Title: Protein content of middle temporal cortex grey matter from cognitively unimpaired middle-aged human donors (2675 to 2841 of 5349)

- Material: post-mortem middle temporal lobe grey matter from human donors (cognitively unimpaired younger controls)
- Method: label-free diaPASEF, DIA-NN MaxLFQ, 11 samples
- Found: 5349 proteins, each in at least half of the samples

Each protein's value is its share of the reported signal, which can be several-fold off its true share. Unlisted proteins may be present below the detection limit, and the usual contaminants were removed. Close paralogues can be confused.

{"rank": 2675, "gene": "CACNA1E", "description": "Voltage-dependent R-type calcium channel subunit alpha-1E", "amount (ppm)": 35}
{"rank": 2676, "gene": "UTRN", "description": "Utrophin", "amount (ppm)": 35}
{"rank": 2677, "gene": "TBC1D23", "description": "TBC1 domain family member 23", "amount (ppm)": 35}
{"rank": 2678, "gene": "TAX1BP1", "description": "Tax1-binding protein 1", "amount (ppm)": 34}
{"rank": 2679, "gene": "MAPK9", "description": "Mitogen-activated protein kinase 9", "amount (ppm)": 34}
{"rank": 2680, "gene": "LAMTOR3", "description": "Ragulator complex protein LAMTOR3", "amount (ppm)": 34}
{"rank": 2681, "gene": "ARL6", "description": "ADP-ribosylation factor-like protein 6", "amount (ppm)": 34}
{"rank": 2682, "gene": "PSME2", "description": "Proteasome activator complex subunit 2", "amount (ppm)": 34}
{"rank": 2683, "gene": "CD99L2", "description": "CD99 antigen-like protein 2", "amount (ppm)": 34}
{"rank": 2684, "gene": "SNX9", "description": "Sorting nexin-9", "amount (ppm)": 34}
{"rank": 2685, "gene": "CDC34", "description": "Ubiquitin-conjugating enzyme E2 R1", "amount (ppm)": 34}
{"rank": 2686, "gene": "CMBL", "description": "Carboxymethylenebutenolidase homolog", "amount (ppm)": 34}
{"rank": 2687, "gene": "TMEM178B", "description": "Transmembrane protein 178B", "amount (ppm)": 34}
{"rank": 2688, "gene": "CPEB2", "description": "Cytoplasmic polyadenylation element-binding protein 2", "amount (ppm)": 34}
{"rank": 2689, "gene": "ARHGAP23", "description": "Rho GTPase-activating protein 23", "amount (ppm)": 34}
{"rank": 2690, "gene": "RPTOR", "description": "Regulatory-associated protein of mTOR", "amount (ppm)": 34}
{"rank": 2691, "gene": "STRBP", "description": "Spermatid perinuclear RNA-binding protein", "amount (ppm)": 34}
{"rank": 2692, "gene": "MMS19", "description": "MMS19 nucleotide excision repair protein homolog", "amount (ppm)": 34}
{"rank": 2693, "gene": "RNF170", "description": "E3 ubiquitin-protein ligase RNF170", "amount (ppm)": 34}
{"rank": 2694, "gene": "SKIC8", "description": "Superkiller complex protein 8", "amount (ppm)": 34}
{"rank": 2695, "gene": "CSK", "description": "Tyrosine-protein kinase CSK", "amount (ppm)": 34}
{"rank": 2696, "gene": "SLC41A3", "description": "Solute carrier family 41 member 3", "amount (ppm)": 34}
{"rank": 2697, "gene": "NFIX", "description": "Nuclear factor 1 X-type", "amount (ppm)": 34}
{"rank": 2698, "gene": "RETREG2", "description": "Reticulophagy regulator 2", "amount (ppm)": 34}
{"rank": 2699, "gene": "PPM1B", "description": "Protein phosphatase 1B", "amount (ppm)": 34}
{"rank": 2700, "gene": "STRN", "description": "Striatin", "amount (ppm)": 34}
{"rank": 2701, "gene": "MRPS27", "description": "Small ribosomal subunit protein mS27", "amount (ppm)": 34}
{"rank": 2702, "gene": "GLRX5", "description": "Glutaredoxin-related protein 5, mitochondrial", "amount (ppm)": 34}
{"rank": 2703, "gene": "FAM89B", "description": "Leucine repeat adapter protein 25", "amount (ppm)": 34}
{"rank": 2704, "gene": "TRAPPC5", "description": "Trafficking protein particle complex subunit 5", "amount (ppm)": 34}
{"rank": 2705, "gene": "CHM", "description": "Rab proteins geranylgeranyltransferase component A 1", "amount (ppm)": 34}
{"rank": 2706, "gene": "ADCY2", "description": "Adenylate cyclase type 2", "amount (ppm)": 34}
{"rank": 2707, "gene": "LIMCH1", "description": "LIM and calponin homology domains-containing protein 1", "amount (ppm)": 34}
{"rank": 2708, "gene": "STX8", "description": "Syntaxin-8", "amount (ppm)": 34}
{"rank": 2709, "gene": "GHDC", "description": "GH3 domain-containing protein", "amount (ppm)": 34}
{"rank": 2710, "gene": "ACIN1", "description": "Apoptotic chromatin condensation inducer in the nucleus", "amount (ppm)": 34}
{"rank": 2711, "gene": "SYAP1", "description": "Synapse-associated protein 1", "amount (ppm)": 34}
{"rank": 2712, "gene": "TACC1", "description": "Transforming acidic coiled-coil-containing protein 1", "amount (ppm)": 34}
{"rank": 2713, "gene": "DAAM2", "description": "Isoform of Q86T65, Dishevelled associated activator of morphogenesis 2", "amount (ppm)": 34}
{"rank": 2714, "gene": "KPNA4", "description": "Importin subunit alpha-3", "amount (ppm)": 34}
{"rank": 2715, "gene": "SEZ6L", "description": "Seizure 6-like protein", "amount (ppm)": 34}
{"rank": 2716, "gene": "ADRM1", "description": "Proteasomal ubiquitin receptor ADRM1", "amount (ppm)": 34}
{"rank": 2717, "gene": "NES", "description": "Nestin", "amount (ppm)": 34}
{"rank": 2718, "gene": "CC2D1A", "description": "Coiled-coil and C2 domain-containing protein 1A", "amount (ppm)": 34}
{"rank": 2719, "gene": "SF3B1", "description": "Splicing factor 3B subunit 1", "amount (ppm)": 33}
{"rank": 2720, "gene": "TSC1", "description": "Hamartin", "amount (ppm)": 33}
{"rank": 2721, "gene": "PRDX4", "description": "Peroxiredoxin-4", "amount (ppm)": 33}
{"rank": 2722, "gene": "PMM1", "description": "Phosphomannomutase 1", "amount (ppm)": 33}
{"rank": 2723, "gene": "CPEB4", "description": "Cytoplasmic polyadenylation element-binding protein 4", "amount (ppm)": 33}
{"rank": 2724, "gene": "SPARCL1", "description": "SPARC-like protein 1", "amount (ppm)": 33}
{"rank": 2725, "gene": "TXNDC9", "description": "Thioredoxin domain-containing protein 9", "amount (ppm)": 33}
{"rank": 2726, "gene": "TNPO3", "description": "Transportin-3", "amount (ppm)": 33}
{"rank": 2727, "gene": "TJP2", "description": "Tight junction protein 2", "amount (ppm)": 33}
{"rank": 2728, "gene": "IGKC", "description": "Immunoglobulin kappa constant", "amount (ppm)": 33}
{"rank": 2729, "gene": "COQ5", "description": "2-methoxy-6-polyprenyl-1,4-benzoquinol methylase, mitochondrial", "amount (ppm)": 33}
{"rank": 2730, "gene": "CHN1", "description": "N-chimaerin", "amount (ppm)": 33}
{"rank": 2731, "gene": "MYO1C", "description": "Unconventional myosin-Ic", "amount (ppm)": 33}
{"rank": 2732, "gene": "EHD2", "description": "EH domain-containing protein 2", "amount (ppm)": 33}
{"rank": 2733, "gene": "CSNK1D", "description": "Casein kinase I isoform delta", "amount (ppm)": 33}
{"rank": 2734, "gene": "RPS21", "description": "Small ribosomal subunit protein eS21", "amount (ppm)": 33}
{"rank": 2735, "gene": "SNRNP200", "description": "U5 small nuclear ribonucleoprotein 200 kDa helicase", "amount (ppm)": 33}
{"rank": 2736, "gene": "LRRC73", "description": "Leucine-rich repeat-containing protein 73", "amount (ppm)": 33}
{"rank": 2737, "gene": "DAB2IP", "description": "Disabled homolog 2-interacting protein", "amount (ppm)": 33}
{"rank": 2738, "gene": "PFDN4", "description": "Prefoldin subunit 4", "amount (ppm)": 33}
{"rank": 2739, "gene": "EDC4", "description": "Enhancer of mRNA-decapping protein 4", "amount (ppm)": 33}
{"rank": 2740, "gene": "STMN3", "description": "Stathmin-3", "amount (ppm)": 33}
{"rank": 2741, "gene": "APRT", "description": "Adenine phosphoribosyltransferase", "amount (ppm)": 33}
{"rank": 2742, "gene": "ALDH1B1", "description": "Aldehyde dehydrogenase X, mitochondrial", "amount (ppm)": 33}
{"rank": 2743, "gene": "UMPS", "description": "Uridine 5'-monophosphate synthase", "amount (ppm)": 33}
{"rank": 2744, "gene": "RAB30", "description": "Ras-related protein Rab-30", "amount (ppm)": 33}
{"rank": 2745, "gene": "DLGAP4", "description": "Disks large-associated protein 4", "amount (ppm)": 33}
{"rank": 2746, "gene": "DENR", "description": "Density-regulated protein", "amount (ppm)": 33}
{"rank": 2747, "gene": "DPP7", "description": "Dipeptidyl peptidase 2", "amount (ppm)": 33}
{"rank": 2748, "gene": "TXNDC12", "description": "Thioredoxin domain-containing protein 12", "amount (ppm)": 33}
{"rank": 2749, "gene": "C6orf136", "description": "Uncharacterized protein C6orf136", "amount (ppm)": 33}
{"rank": 2750, "gene": "LSS", "description": "Lanosterol synthase", "amount (ppm)": 33}
{"rank": 2751, "gene": "NPTXR", "description": "Neuronal pentraxin receptor", "amount (ppm)": 33}
{"rank": 2752, "gene": "GRIN2A", "description": "Glutamate receptor ionotropic, NMDA 2A", "amount (ppm)": 33}
{"rank": 2753, "gene": "STX5", "description": "Syntaxin-5", "amount (ppm)": 33}
{"rank": 2754, "gene": "RAD50", "description": "DNA repair protein RAD50", "amount (ppm)": 33}
{"rank": 2755, "gene": "ITM2B", "description": "Integral membrane protein 2B", "amount (ppm)": 33}
{"rank": 2756, "gene": "RBM4", "description": "RNA-binding protein 4", "amount (ppm)": 33}
{"rank": 2757, "gene": "MAST4", "description": "Microtubule-associated serine/threonine-protein kinase 4", "amount (ppm)": 33}
{"rank": 2758, "gene": "HLA-B", "description": "HLA class I histocompatibility antigen, B alpha chain", "amount (ppm)": 33}
{"rank": 2759, "gene": "CPD", "description": "Carboxypeptidase D", "amount (ppm)": 33}
{"rank": 2760, "gene": "DARS2", "description": "Aspartate--tRNA ligase, mitochondrial", "amount (ppm)": 33}
{"rank": 2761, "gene": "RIDA", "description": "2-iminobutanoate/2-iminopropanoate deaminase", "amount (ppm)": 33}
{"rank": 2762, "gene": "YJEFN3", "description": "YjeF N-terminal domain-containing protein 3", "amount (ppm)": 33}
{"rank": 2763, "gene": "HLA-A", "description": "HLA class I histocompatibility antigen, A alpha chain", "amount (ppm)": 33}
{"rank": 2764, "gene": "HMGCS1", "description": "Hydroxymethylglutaryl-CoA synthase, cytoplasmic", "amount (ppm)": 33}
{"rank": 2765, "gene": "SMYD3", "description": "Histone-lysine N-methyltransferase SMYD3", "amount (ppm)": 33}
{"rank": 2766, "gene": "DTX3", "description": "Probable E3 ubiquitin-protein ligase DTX3", "amount (ppm)": 33}
{"rank": 2767, "gene": "VIPAS39", "description": "Spermatogenesis-defective protein 39 homolog", "amount (ppm)": 33}
{"rank": 2768, "gene": "HNMT", "description": "Histamine N-methyltransferase", "amount (ppm)": 33}
{"rank": 2769, "gene": "CTPS1", "description": "CTP synthase 1", "amount (ppm)": 33}
{"rank": 2770, "gene": "GOPC", "description": "Golgi-associated PDZ and coiled-coil motif-containing protein", "amount (ppm)": 33}
{"rank": 2771, "gene": "RANBP9", "description": "Ran-binding protein 9", "amount (ppm)": 33}
{"rank": 2772, "gene": "GFOD1", "description": "Glucose-fructose oxidoreductase domain-containing protein 1", "amount (ppm)": 33}
{"rank": 2773, "gene": "EML2", "description": "Echinoderm microtubule-associated protein-like 2", "amount (ppm)": 33}
{"rank": 2774, "gene": "SPOCK1", "description": "Testican-1", "amount (ppm)": 32}
{"rank": 2775, "gene": "VPS8", "description": "Vacuolar protein sorting-associated protein 8 homolog", "amount (ppm)": 32}
{"rank": 2776, "gene": "EIF3I", "description": "Eukaryotic translation initiation factor 3 subunit I", "amount (ppm)": 32}
{"rank": 2777, "gene": "MOXD1", "description": "DBH-like monooxygenase protein 1", "amount (ppm)": 32}
{"rank": 2778, "gene": "KBTBD3", "description": "Kelch repeat and BTB domain-containing protein 3", "amount (ppm)": 32}
{"rank": 2779, "gene": "SPG7", "description": "Mitochondrial inner membrane m-AAA protease component paraplegin", "amount (ppm)": 32}
{"rank": 2780, "gene": "CAMLG", "description": "Guided entry of tail-anchored proteins factor CAMLG", "amount (ppm)": 32}
{"rank": 2781, "gene": "TICAM2", "description": "TIR domain-containing adapter molecule 2", "amount (ppm)": 32}
{"rank": 2782, "gene": "ADCY1", "description": "Adenylate cyclase type 1", "amount (ppm)": 32}
{"rank": 2783, "gene": "ATG9A", "description": "Autophagy-related protein 9A", "amount (ppm)": 32}
{"rank": 2784, "gene": "UBA2", "description": "SUMO-activating enzyme subunit 2", "amount (ppm)": 32}
{"rank": 2785, "gene": "BMPR2", "description": "Bone morphogenetic protein receptor type-2", "amount (ppm)": 32}
{"rank": 2786, "gene": "TMCO1", "description": "Calcium load-activated calcium channel", "amount (ppm)": 32}
{"rank": 2787, "gene": "PUM2", "description": "Pumilio homolog 2", "amount (ppm)": 32}
{"rank": 2788, "gene": "ISCU", "description": "Iron-sulfur cluster assembly enzyme ISCU", "amount (ppm)": 32}
{"rank": 2789, "gene": "ATXN3", "description": "Ataxin-3", "amount (ppm)": 32}
{"rank": 2790, "gene": "FGD4", "description": "FYVE, RhoGEF and PH domain-containing protein 4", "amount (ppm)": 32}
{"rank": 2791, "gene": "ATP6AP2", "description": "Isoform of O75787, Renin receptor", "amount (ppm)": 32}
{"rank": 2792, "gene": "PRKAB1", "description": "5'-AMP-activated protein kinase subunit beta-1", "amount (ppm)": 32}
{"rank": 2793, "gene": "TENM4", "description": "Teneurin-4", "amount (ppm)": 32}
{"rank": 2794, "gene": "ZDHHC14", "description": "Palmitoyltransferase ZDHHC14", "amount (ppm)": 32}
{"rank": 2795, "gene": "DPP3", "description": "Dipeptidyl peptidase 3", "amount (ppm)": 32}
{"rank": 2796, "gene": "RBFOX3", "description": "RNA binding protein fox-1 homolog 3", "amount (ppm)": 32}
{"rank": 2797, "gene": "USP8", "description": "Ubiquitin carboxyl-terminal hydrolase 8", "amount (ppm)": 32}
{"rank": 2798, "gene": "NFU1", "description": "NFU1 iron-sulfur cluster scaffold homolog, mitochondrial", "amount (ppm)": 32}
{"rank": 2799, "gene": "ACSF3", "description": "Malonate--CoA ligase ACSF3, mitochondrial", "amount (ppm)": 32}
{"rank": 2800, "gene": "TIMM9", "description": "Mitochondrial import inner membrane translocase subunit Tim9", "amount (ppm)": 32}
{"rank": 2801, "gene": "GIPC1", "description": "PDZ domain-containing protein GIPC1", "amount (ppm)": 32}
{"rank": 2802, "gene": "PSD", "description": "PH and SEC7 domain-containing protein 1", "amount (ppm)": 32}
{"rank": 2803, "gene": "HNRNPH1", "description": "Heterogeneous nuclear ribonucleoprotein H", "amount (ppm)": 32}
{"rank": 2804, "gene": "STAT6", "description": "Isoform of P42226, Signal transducer and activator of transcription", "amount (ppm)": 32}
{"rank": 2805, "gene": "ADGRB2", "description": "Adhesion G protein-coupled receptor B2", "amount (ppm)": 32}
{"rank": 2806, "gene": "PRKAB2", "description": "5'-AMP-activated protein kinase subunit beta-2", "amount (ppm)": 32}
{"rank": 2807, "gene": "DHRS7B", "description": "Dehydrogenase/reductase SDR family member 7B", "amount (ppm)": 32}
{"rank": 2808, "gene": "COL6A3", "description": "Collagen alpha-3(VI) chain", "amount (ppm)": 32}
{"rank": 2809, "gene": "RPA2", "description": "Replication protein A 32 kDa subunit", "amount (ppm)": 32}
{"rank": 2810, "gene": "UQCC2", "description": "Ubiquinol-cytochrome c reductase complex assembly factor 2", "amount (ppm)": 32}
{"rank": 2811, "gene": "SGSM1", "description": "Small G protein signaling modulator 1", "amount (ppm)": 32}
{"rank": 2812, "gene": "THOP1", "description": "Thimet oligopeptidase", "amount (ppm)": 32}
{"rank": 2813, "gene": "PRXL2B", "description": "Isoform of Q8TBF2, Peroxiredoxin like 2B", "amount (ppm)": 32}
{"rank": 2814, "gene": "NOP58", "description": "Nucleolar protein 58", "amount (ppm)": 32}
{"rank": 2815, "gene": "GIMAP4", "description": "GTPase IMAP family member 4", "amount (ppm)": 32}
{"rank": 2816, "gene": "SHISA7", "description": "Protein shisa-7", "amount (ppm)": 32}
{"rank": 2817, "gene": "FKBP5", "description": "Peptidyl-prolyl cis-trans isomerase FKBP5", "amount (ppm)": 32}
{"rank": 2818, "gene": "CPSF6", "description": "Cleavage and polyadenylation specificity factor subunit 6", "amount (ppm)": 31}
{"rank": 2819, "gene": "DTD1", "description": "D-aminoacyl-tRNA deacylase 1", "amount (ppm)": 31}
{"rank": 2820, "gene": "PRR36", "description": "Proline-rich protein 36", "amount (ppm)": 31}
{"rank": 2821, "gene": "HAX1", "description": "HCLS1-associated protein X-1", "amount (ppm)": 31}
{"rank": 2822, "gene": "KHSRP", "description": "Far upstream element-binding protein 2", "amount (ppm)": 31}
{"rank": 2823, "gene": "BNIP1", "description": "Vesicle transport protein SEC20", "amount (ppm)": 31}
{"rank": 2824, "gene": "TIPRL", "description": "TIP41-like protein", "amount (ppm)": 31}
{"rank": 2825, "gene": "HACD2", "description": "Very-long-chain (3R)-3-hydroxyacyl-CoA dehydratase 2", "amount (ppm)": 31}
{"rank": 2826, "gene": "TMED8", "description": "Protein TMED8", "amount (ppm)": 31}
{"rank": 2827, "gene": "SCN1B", "description": "Sodium channel regulatory subunit beta-1", "amount (ppm)": 31}
{"rank": 2828, "gene": "COL18A1", "description": "Collagen alpha-1(XVIII) chain", "amount (ppm)": 31}
{"rank": 2829, "gene": "NUAK1", "description": "NUAK family SNF1-like kinase 1", "amount (ppm)": 31}
{"rank": 2830, "gene": "GTF2I", "description": "General transcription factor II-I", "amount (ppm)": 31}
{"rank": 2831, "gene": "HINT2", "description": "Adenosine 5'-monophosphoramidase HINT2", "amount (ppm)": 31}
{"rank": 2832, "gene": "WDR26", "description": "WD repeat-containing protein 26", "amount (ppm)": 31}
{"rank": 2833, "gene": "FAM177A1", "description": "Protein FAM177A1", "amount (ppm)": 31}
{"rank": 2834, "gene": "STX17", "description": "Syntaxin-17", "amount (ppm)": 31}
{"rank": 2835, "gene": "KNDC1", "description": "Kinase non-catalytic C-lobe domain-containing protein 1", "amount (ppm)": 31}
{"rank": 2836, "gene": "USP10", "description": "Ubiquitin carboxyl-terminal hydrolase 10", "amount (ppm)": 31}
{"rank": 2837, "gene": "CYB5R2", "description": "NADH-cytochrome b5 reductase 2", "amount (ppm)": 31}
{"rank": 2838, "gene": "BMERB1", "description": "bMERB domain-containing protein 1", "amount (ppm)": 31}
{"rank": 2839, "gene": "RRAS2", "description": "Ras-related protein R-Ras2", "amount (ppm)": 31}
{"rank": 2840, "gene": "VPS36", "description": "Vacuolar protein-sorting-associated protein 36", "amount (ppm)": 31}
{"rank": 2841, "gene": "MAST1", "description": "Microtubule-associated serine/threonine-protein kinase 1", "amount (ppm)": 31}